Title: Caenorhabditis elegans elo-1 – Long chain fatty acid elongase 1 [G5EEE5]

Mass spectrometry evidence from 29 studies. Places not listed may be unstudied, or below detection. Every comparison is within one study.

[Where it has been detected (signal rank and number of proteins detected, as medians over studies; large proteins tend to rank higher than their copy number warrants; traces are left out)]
  gravid adult: no. 170 of 3400 (1 study)
  L4 larva: no. 400 of 3800 (2 studies, 320 to 470)
  adult worm: no. 320 of 2100 (1 study)
  whole body: no. 510 of 5100 (7 studies, 190 to 750)
  intestine: no. 370 of 2100 (1 study)
  whole animal: no. 720 of 5000 (3 studies, 260 to 2300)
  larva: no. 610 of 3300 (1 study)
  young adult: no. 610 of 3000 (4 studies, 380 to 970)
  whole worm: no. 570 of 1400 (1 study)
  whole organism: no. 1300 of 4500 (5 studies, 280 to 1800)
  dauer larva: no. 1100 of 3100 (1 study)
  gonad: no. 1100 of 2500 (1 study)

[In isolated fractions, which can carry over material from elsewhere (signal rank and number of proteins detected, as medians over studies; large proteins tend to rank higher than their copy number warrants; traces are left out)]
  L4 larva, mitochondria: no. 110 of 5900 (1 study)
  whole-animal lysate, insoluble fraction: no. 540 of 2700 (1 study)

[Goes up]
  L3 larvae (exiting dauer) vs dauer larvae [whole daf-2(e1370) mutant Caenorhabditis elegans larvae]: 3.4x (n=3)

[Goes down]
  adult day 10 vs adult day 1 [single whole adult Caenorhabditis elegans worms]: 1.8x (n=10)
  adult day 5 vs adult day 1 [single whole adult Caenorhabditis elegans worms]: 1.7x (n=11)
  UV-B (60 mJ/cm2, 6 h) vs mock treatment [whole L1 larvae of Caenorhabditis elegans (wild type N2)]: 3.3x (n=5)
  UV-B (60 mJ/cm2, 6 h) vs mock treatment [whole L1 larvae of Caenorhabditis elegans lin-52(n771) mutants]: 3x (n=5)
  day 6 vs day 0, wild type [insoluble protein aggregates from Caenorhabditis elegans]: 2.1x (n=3)
  ufd-3 mutant vs wild type [whole Caenorhabditis elegans worms]: 1.9x (n=3)
  added Sip1 vs no added chaperone [soluble fraction of lysate from non-synchronized hsp-17 deletion Caenorhabditis elegans heated at 37 °C]: 1.6x (n=4)
  added Sip1 vs no added chaperone [insoluble fraction of lysate from non-synchronized hsp-17 deletion Caenorhabditis elegans heated at 37 °C]: 2.3x (n=4)
  day 5 vs day 1 of adulthood, wild type [whole adult C. elegans worms]: 1.8x (n=4)
  day 15 vs day 1 of adulthood, wild type [whole adult C. elegans worms]: 2.8x (n=4)
  metformin (100 mM) vs untreated, in wild-type worms [whole wild-type Caenorhabditis elegans worms grown on E. coli]: 1.7x (n=3)
  cisplatin (300 ug/ml, 6 h) vs untreated [1-day-old adult Caenorhabditis elegans wild-type worms]: 1.3x (n=4)
  cisplatin (300 ug/ml, 6 h) vs untreated, in sek-1 mutants [1-day-old adult Caenorhabditis elegans sek-1 mutant worms]: 1.3x (n=4)

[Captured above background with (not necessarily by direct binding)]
  TurboID::NPP-14 pull-down vs TurboID::PIE-1 3'UTR control [TurboID proximity-labelling pull-downs from adult Caenorhabditis elegans]: 2.4x (n=3)

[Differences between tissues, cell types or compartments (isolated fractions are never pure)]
  gonad vs intestine, single-worm tissue [Caenorhabditis elegans]: 8.3x lower (n=6)
  gonad vs intestine, tissue pooled from five worms [Caenorhabditis elegans]: 9.3x lower (n=4)
  gonad vs intestine [Caenorhabditis elegans]: 10x lower (n=3)